MGLL Monoglyceride lipase in Homo sapiens [Q99685] (entries 1 to 263 of 526)

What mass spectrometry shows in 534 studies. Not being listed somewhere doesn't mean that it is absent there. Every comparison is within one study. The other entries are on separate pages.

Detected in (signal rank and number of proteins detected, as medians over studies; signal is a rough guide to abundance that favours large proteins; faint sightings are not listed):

- subcutaneous adipose tissue [rank 130 of 3100 (4 studies, 100 to 910)]
- platelets [rank 270 of 3100 (7 studies, 210 to 610)]
- monocyte-derived mature dendritic cells [rank 310 of 3900 (1 study)]
- visceral adipose tissue [rank 260 of 2300 (3 studies, 190 to 300)]
- mature monocyte-derived dendritic cells [rank 350 of 3800 (1 study)]
- blood platelets [rank 290 of 2600 (4 studies, 230 to 810)]
- mature monocyte-derived dendritic cells (Homo sapiens with human herpesvirus 2) [rank 360 of 3800 (1 study)]
- monocyte-derived mature dendritic cells (Homo sapiens with Human alphaherpesvirus 1) [rank 400 of 3900 (1 study)]
- adipocytes [rank 440 of 3700 (2 studies, 80 to 800)]
- monocyte-derived mature dendritic cells (Homo sapiens with Human alphaherpesvirus 2) [rank 450 of 3900 (1 study)]
- Huh-7 Lunet cells [rank 400 of 2700 (1 study)]
- skin organoid epidermis [rank 740 of 7100 (1 study)]
- monocyte-derived macrophages [rank 610 of 4300 (7 studies, 320 to 1500)]
- skull bone marrow [rank 620 of 4300 (1 study)]
- mature monocyte-derived dendritic cells (Homo sapiens with human herpesvirus 1) [rank 670 of 3800 (1 study)]
- gingival fibroblasts (Homo sapiens with Human alphaherpesvirus 1) [rank 810 of 5200 (1 study)]
- circulating osteoprogenitor cells [rank 630 of 2900 (1 study)]
- thoracic aorta [rank 970 of 6800 (1 study)]
- breast [rank 870 of 5000 (2 studies, 840 to 900)]
- lung microvascular endothelial cells [rank 880 of 4600 (1 study)]
- macrophages [rank 820 of 3900 (1 study)]
- dental pulp stem cells [rank 880 of 4400 (1 study)]
- pelvis bone marrow [rank 1000 of 5500 (1 study)]
- lens [rank 410 of 880 (2 studies, 290 to 520)]
- premotor cortex [rank 840 of 3700 (1 study)]
- bronchial epithelial cells (Homo sapiens with Severe acute respiratory syndrome coronavirus 2) [rank 1000 of 5400 (1 study)]
- mammary gland [rank 450 of 950 (1 study)]
- frontal cortex [rank 870 of 3500 (6 studies, 720 to 1500)]
- HFF-1 cells (Homo sapiens with Monkeypox virus) [rank 820 of 3000 (1 study)]
- bronchial epithelial cells (Homo sapiens with Severe acute respiratory syndrome-related coronavirus) [rank 1100 of 5400 (1 study)]
- saliva (microbial community with Homo sapiens) [rank 510 of 1100 (1 study)]
- bronchial epithelial cells [rank 1100 of 5500 (1 study)]
- trigeminal ganglion [rank 740 of 2300 (1 study)]
- cerebral cortex [rank 1100 of 5500 (5 studies, 810 to 1300)]
- intestinal epithelial cell monolayers [rank 1200 of 5500 (1 study)]
- white matter [rank 940 of 3600 (3 studies, 680 to 2000)]
- A-498 cells [rank 1200 of 5300 (2 studies, 1100 to 1300)]
- carotid artery [rank 770 of 2200 (1 study)]
- cultured adipocytes [rank 1300 of 6000 (1 study)]
- UMRC-2 cells [rank 820 of 2400 (1 study)]
- cerebellum [rank 990 of 3500 (4 studies, 700 to 1700)]
- carotid atherosclerotic plaque [rank 1100 of 4400 (1 study)]
- IMR-90 cells [rank 1500 of 7500 (1 study)]
- endothelial cells [rank 1100 of 4300 (1 study)]
- temporal cortex [rank 1200 of 4800 (2 studies, 1000 to 1300)]
- heart left ventricle [rank 1300 of 5500 (3 studies, 970 to 1900)]
- right ventricle myocardium [rank 890 of 2600 (1 study)]
- olfactory bulb [rank 930 of 2700 (1 study)]
- U-87 MG cells [rank 1500 of 7400 (3 studies, 1400 to 1900)]
- cancer-associated fibroblasts [rank 1500 of 6700 (2 studies, 500 to 2500)]
- hepatocytes [rank 1100 of 3500 (7 studies, 400 to 1400)]
- sputum [rank 850 of 2200 (2 studies, 540 to 1200)]
- organotypic epidermis [rank 1500 of 6700 (1 study)]
- interventricular septum [rank 1300 of 5400 (1 study)]
- epithelial cells [rank 980 of 2900 (1 study)]
- intestinal organoid monolayers (Homo sapiens with microbial community) [rank 1500 of 6300 (1 study)]
- QH cells [rank 1100 of 3500 (1 study)]
- menstrual blood-derived mesenchymal stem cells [rank 670 of 1300 (1 study)]
- amniotic fluid cells [rank 970 of 2700 (1 study)]
- thrombus [rank 790 of 1800 (2 studies, 340 to 1200)]
- RCC4 cells [rank 1500 of 6300 (1 study)]
- cardiac fibroblasts [rank 1200 of 3900 (1 study)]
- temporal lobe [rank 1200 of 3800 (1 study)]
- HFF-1 cells [rank 1300 of 4700 (4 studies, 890 to 2800)]
- left atrium [rank 1400 of 5300 (1 study)]
- primary hepatocytes [rank 1400 of 4900 (3 studies, 1000 to 1500)]
- adipose-derived stem cells [rank 1100 of 3100 (1 study)]
- pelvis [rank 1500 of 5400 (1 study)]
- pancreatic ductal adenocarcinoma xenograft (Homo sapiens with Mus musculus) [rank 1100 of 2800 (1 study)]
- left ventricle [rank 1400 of 5000 (5 studies, 1200 to 2000)]
- anus [rank 1000 of 2600 (1 study)]
- liver [rank 1400 of 4700 (20 studies, middle half 1100 to 1700)]
- nasal epithelium ALI culture [rank 1300 of 4300 (1 study)]
- placenta barrier model [rank 1700 of 7000 (1 study)]
- skin fibroblasts [rank 1400 of 4500 (5 studies, 860 to 1600)]
- parietal cortex [rank 1300 of 3700 (1 study)]
- cerebellar cortex [rank 820 of 1500 (1 study)]
- right atrium [rank 1500 of 5200 (2 studies)]
- nasal epithelium ALI culture (Homo sapiens with Severe acute respiratory syndrome coronavirus 2) [rank 1400 of 4300 (1 study)]
- hTERT-BJ-5ta fibroblasts [rank 1000 of 2300 (1 study)]
- T24 cells [rank 1600 of 5700 (3 studies, 890 to 3800)]
- sonicate fluid [rank 1100 of 2700 (1 study)]
- HFF-1 cells (Homo sapiens with Human betaherpesvirus 5) [rank 1600 of 5100 (1 study)]
- vertebra bone marrow [rank 1600 of 5400 (1 study)]
- lymph node perfusate [rank 850 of 1500 (1 study)]
- esophageal epithelium [rank 1100 of 2500 (1 study)]
- lung [rank 1900 of 7300 (4 studies, 1500 to 3900)]
- 786-O cells [rank 770 of 1200 (2 studies, 84 to 1500)]
- kidney tubular epithelial cells [rank 2100 of 9200 (1 study)]
- brain [rank 1600 of 5100 (3 studies, 1300 to 2300)]
- peripheral blood mononuclear cells [rank 1800 of 6500 (2 studies, 520 to 3200)]
- OCI cells [rank 1200 of 2900 (1 study)]
- left ventricle myocardium [rank 1200 of 2700 (1 study)]
- bone marrow stromal stem cells [rank 1400 of 3700 (1 study)]
- glioblastoma [rank 2100 of 8300 (2 studies, 1400 to 2900)]
- hippocampus [rank 1500 of 4100 (4 studies, 1200 to 2400)]
- occipital artery [rank 1500 of 4200 (1 study)]
- muscle-tendon tissue [rank 1300 of 3000 (1 study)]
- blood neutrophils [rank 1500 of 3800 (9 studies, middle half 1100 to 1700)]
- dermal fibroblasts [rank 1800 of 5700 (9 studies, middle half 1600 to 2400)]
- trophoblast stem cells [rank 1700 of 5200 (2 studies, 1000 to 2500)]
- Mono-Mac-6 cells [rank 1900 of 6000 (1 study)]
- olfactory mucosa [rank 1400 of 3300 (1 study)]
- liver microtissues [rank 880 of 1300 (1 study)]
- Calu-3 cells (Homo sapiens with Severe acute respiratory syndrome coronavirus 2) [rank 2100 of 7400 (3 studies, 1700 to 2800)]
- amygdala [rank 1000 of 1700 (1 study)]
- hippocampal graft (Homo sapiens with Mus musculus) [rank 2100 of 7600 (1 study)]
- iris [rank 1300 of 2800 (1 study)]
- MRC-5 cells [rank 1500 of 3500 (1 study)]
- esophagus [rank 1700 of 4600 (4 studies, 1100 to 3100)]
- low-grade serous ovarian carcinoma cell lines [rank 1800 of 5500 (1 study)]
- craniopharyngioma [rank 1800 of 5300 (1 study)]
- cancer cell lines [rank 2000 of 6600 (1 study)]
- A549 cells (Homo sapiens with Influenza B virus) [rank 1800 of 5300 (1 study)]
- synovial membrane [rank 2100 of 7000 (1 study)]
- colon mucosa [rank 1600 of 3700 (4 studies, 1500 to 2900)]
- hepatic stellate cells [rank 2000 of 6400 (1 study)]
- neutrophils [rank 1400 of 3100 (4 studies, 850 to 1900)]
- MDA-MB-415 cells [rank 1700 of 4000 (1 study)]
- kidney [rank 1600 of 3600 (6 studies, 1100 to 2600)]
- HT-29 cells [rank 2500 of 9100 (3 studies, 760 to 3400)]
- BJ fibroblasts [rank 1300 of 2500 (1 study)]
- olfactory neuroepithelial cells [rank 1400 of 2900 (1 study)]
- liver spheroids [rank 2100 of 5900 (1 study)]
- jejunal mucosa [rank 2200 of 6400 (1 study)]
- vertebra [rank 2100 of 5700 (1 study)]
- perirhinal cortex [rank 1900 of 4900 (1 study)]
- medulla oblongata [rank 1500 of 2900 (1 study)]
- RPE1 cells [rank 1900 of 4600 (3 studies, 1500 to 3000)]
- brain endothelial cells [rank 2600 of 8500 (1 study)]
- fibroblasts (Homo sapiens with human cytomegalovirus) [rank 2300 of 6600 (1 study)]
- skeletal muscle [rank 1600 of 3200 (7 studies, 1100 to 3400)]
- HCCLM3 cells [rank 2100 of 5800 (1 study)]
- SW1990 cells [rank 2400 of 7000 (1 study)]
- cortical organoids [rank 2200 of 6100 (1 study)]
- myocardium [rank 1500 of 2800 (1 study)]
- dorsolateral prefrontal cortex [rank 1500 of 2800 (1 study)]
- coronary artery endothelial cells [rank 1800 of 3900 (4 studies, 1200 to 2700)]
- HMEC-1 cells [rank 1600 of 3300 (1 study)]
- lung tumor [rank 2100 of 5700 (4 studies, 560 to 2600)]
- brown adipocytes [rank 1600 of 3100 (1 study)]
- Huh7 cells (Homo sapiens with MERS coronavirus) [rank 2400 of 6900 (1 study)]
- synovial fibroblasts [rank 2200 of 6000 (1 study)]
- epidermis of skin equivalent [rank 1700 of 3700 (1 study)]
- occipital cortex [rank 1800 of 3800 (1 study)]
- enteroids [rank 2300 of 6300 (1 study)]
- RPTEC/TERT1 cells [rank 1800 of 4000 (1 study)]
- foreskin fibroblasts [rank 1600 of 3000 (3 studies, 1600 to 2100)]
- PL-21 cells [rank 2200 of 5700 (1 study)]
- Hs 766T cells [rank 1300 of 2100 (1 study)]
- WI-38 cells [rank 1500 of 2500 (1 study)]
- A431 cells [rank 2000 of 4400 (1 study)]
- dermal lymphatic endothelial cells [rank 2000 of 4600 (1 study)]
- SK-OV-3 cells [rank 2100 of 4800 (1 study)]
- blood outgrowth endothelial cells [rank 2700 of 8300 (1 study)]
- hepatocyte spheroids [rank 1700 of 3200 (3 studies, 510 to 1700)]
- mammary xenograft tumor (Homo sapiens with Mus musculus) [rank 2700 of 8100 (1 study)]
- internal thoracic artery endothelial cells [rank 1700 of 3000 (1 study)]
- sensorimotor cortex [rank 1700 of 3200 (1 study)]
- Caki-1 cells [rank 1400 of 2200 (1 study)]
- low-grade serous ovarian cancer cells [rank 1800 of 3400 (1 study)]
- PC-3 cells [rank 2500 of 6600 (8 studies, middle half 1800 to 3100)]
- colorectal adenoma [rank 2200 of 5200 (2 studies, 1600 to 2900)]
- microglia [rank 2600 of 7200 (1 study)]
- middle temporal gyrus [rank 1800 of 3200 (1 study)]
- SU.86.86 cells [rank 2800 of 7900 (1 study)]
- HFFF-TERT fibroblasts (Homo sapiens with Vaccinia virus) [rank 2600 of 6900 (2 studies, 1400 to 3800)]
- kidney endothelial cells [rank 2900 of 8500 (1 study)]
- HFFF-TERT fibroblasts [rank 2600 of 6900 (2 studies, 1400 to 3900)]
- meibomian gland carcinoma cells [rank 1900 of 3800 (1 study)]
- hepatocyte-like cells [rank 1800 of 3300 (1 study)]
- myotubes [rank 2200 of 4800 (1 study)]
- OVCAR-8 cells [rank 2500 of 6300 (2 studies, 1800 to 3300)]
- LPS141 cells [rank 2600 of 6600 (1 study)]
- Huh7 cells (Homo sapiens with SARS coronavirus) [rank 2600 of 6500 (1 study)]
- aortic endothelial cells [rank 3000 of 8600 (1 study)]
- umbilical vein endothelial cells [rank 2400 of 5500 (4 studies, 1700 to 3600)]
- bone marrow mesenchymal progenitor cells [rank 1900 of 3500 (1 study)]
- Tig120 fibroblasts [rank 1900 of 3500 (1 study)]
- OE19 cells [rank 1800 of 3200 (1 study)]
- EGI-1 cells [rank 2500 of 5800 (1 study)]
- high-grade glioma [rank 2200 of 4600 (1 study)]
- dermal microvascular endothelial cells [rank 2700 of 6700 (2 studies, 2300 to 3000)]
- SK-BR-3 cells [rank 1900 of 3200 (1 study)]
- Huh1 cells [rank 2500 of 5900 (2 studies, 1500 to 3400)]
- skin [rank 2200 of 4500 (4 studies, 1100 to 3400)]
- U937 cells [rank 2400 of 5400 (2 studies, 1700 to 3000)]
- KGN cells [rank 2100 of 4200 (2 studies, 2100 to 2200)]
- HCC1937 cells [rank 2100 of 4100 (1 study)]
- SW1710 cells [rank 1700 of 2500 (1 study)]
- prefrontal cortex [rank 3100 of 8500 (1 study)]
- A549-ACE2 cells (Homo sapiens with Severe acute respiratory syndrome coronavirus 2) [rank 2500 of 5700 (1 study)]
- 1321N1 cells [rank 3500 of 11000 (1 study)]
- soleus muscle [rank 2300 of 4700 (2 studies, 1300 to 3200)]
- 1BR3-hTERT cells [rank 2900 of 7400 (1 study)]
- alveolar type 2 epithelial cells [rank 1700 of 2600 (1 study)]
- colorectal tumor [rank 2400 of 5100 (4 studies, 1900 to 2800)]
- lung endothelial cells [rank 3100 of 8500 (1 study)]
- Huh7 cells [rank 2900 of 7500 (6 studies, 1800 to 4100)]
- dentate gyrus [rank 2400 of 4900 (1 study)]
- colon goblet cells [rank 2800 of 6800 (1 study)]
- anterior lens capsule [rank 2500 of 5500 (1 study)]
- bone marrow mesenchymal stromal cells [rank 2600 of 5800 (1 study)]
- PEO1 cells [rank 2700 of 6300 (1 study)]
- skull [rank 2200 of 4200 (2 studies, 2100 to 2300)]
- AsPC-1 cells [rank 2800 of 6700 (1 study)]
- SK-MEL-28 cells [rank 3600 of 11000 (1 study)]
- heart [rank 2200 of 4200 (3 studies, 770 to 2300)]
- LM2 cells [rank 3000 of 7400 (1 study)]
- skeletal muscle myotubes [rank 2000 of 3400 (2 studies)]
- limbal epithelial stem cells [rank 2200 of 4100 (1 study)]
- MCF7 and T47D cells [rank 3000 of 7400 (1 study)]
- colon [rank 2300 of 4300 (6 studies, 1500 to 2800)]
- ACHN cells [rank 2000 of 3400 (1 study)]
- MM6 cells [rank 2700 of 5900 (1 study)]
- SKOV3-IP1 cells [rank 2800 of 6300 (1 study)]
- NCI-H2030 cells [rank 2800 of 6500 (2 studies, 2200 to 3400)]
- DU145 cells [rank 2800 of 6200 (2 studies, 2700 to 2800)]
- pancreatic cancer cell lines [rank 2100 of 3500 (1 study)]
- Panc 10.05 cells [rank 2600 of 5500 (1 study)]
- liver metastasis [rank 3000 of 7000 (1 study)]
- A549 cells [rank 2900 of 6900 (19 studies, middle half 2400 to 3600)]
- HPAF-II cells [rank 2100 of 3400 (2 studies, 1300 to 2900)]
- proximal tubular epithelial cells [rank 2900 of 6400 (1 study)]
- pericytes [rank 2900 of 6500 (1 study)]
- transplanted colon organoids [rank 2500 of 4700 (1 study)]
- temporal artery [rank 2300 of 4200 (1 study)]
- right atrial appendage [rank 2300 of 3900 (1 study)]
- liver endothelial cells [rank 3300 of 8400 (1 study)]
- brain microvascular endothelial cells [rank 2500 of 4900 (5 studies, 2400 to 3100)]
- HFFF-TERT fibroblasts (Homo sapiens with human cytomegalovirus) [rank 2800 of 5800 (1 study)]
- CA1 region of hippocampus [rank 2700 of 5300 (1 study)]
- SCaBER cells [rank 2700 of 5400 (1 study)]
- bile duct [rank 2500 of 4600 (1 study)]
- HMC3 cells [rank 3300 of 8200 (1 study)]
- A549-ACE2 cells (Homo sapiens with Severe acute respiratory syndrome-related coronavirus) [rank 2800 of 5700 (1 study)]
- kidney cortex [rank 2900 of 6200 (1 study)]
- mobilized peripheral blood CD34+ cells [rank 3400 of 8300 (1 study)]
- HFF cells infected with parasites (Toxoplasma gondii with Homo sapiens) [rank 2400 of 4000 (1 study)]
- mitral valve [rank 2000 of 3000 (1 study)]
- NCI-H1975 cells [rank 3300 of 7900 (1 study)]
- hTERT RPE-1 cells [rank 3300 of 7800 (2 studies)]
- osteoblasts [rank 3200 of 7100 (1 study)]
- urinary bladder [rank 2600 of 4600 (1 study)]
- renal proximal tubular epithelial cells [rank 3300 of 7500 (1 study)]
- pancreatic stellate cells [rank 2500 of 4200 (1 study)]
- A1847 cells [rank 2500 of 4400 (1 study)]
- cervical squamous cell carcinoma cells [rank 3000 of 6300 (1 study)]
- HUVEC-CS cells [rank 2900 of 5900 (1 study)]
- A549 cells (Homo sapiens with Human adenovirus C serotype 5) [rank 2900 of 5600 (1 study)]
- cardiac endothelial cells [rank 3500 of 8400 (1 study)]
- iPSC-derived macrophages [rank 2600 of 4500 (4 studies, 1600 to 4900)]
- patient-derived tumoroids [rank 3100 of 6600 (1 study)]
- pancreatic tumor epithelium [rank 2200 of 3200 (1 study)]
- LS180 cells [rank 4000 of 11000 (1 study)]
- tumor-associated macrophages [rank 2600 of 4700 (2 studies, 960 to 4300)]
- pancreatic tumor [rank 3500 of 8200 (2 studies, 3500 to 3600)]
- breast tumor [rank 2700 of 4800 (2 studies, 1400 to 4100)]
- renal proximal tubular epithelial cells (Homo sapiens with BK polyomavirus) [rank 3400 of 7500 (1 study)]
- coronary artery smooth muscle cells [rank 2400 of 3800 (1 study)]
- A549-ACE2 cells [rank 3000 of 5700 (1 study)]
- jejunal enteroids [rank 3200 of 6700 (1 study)]
- liver sinusoidal endothelial cells [rank 3300 of 6800 (1 study)]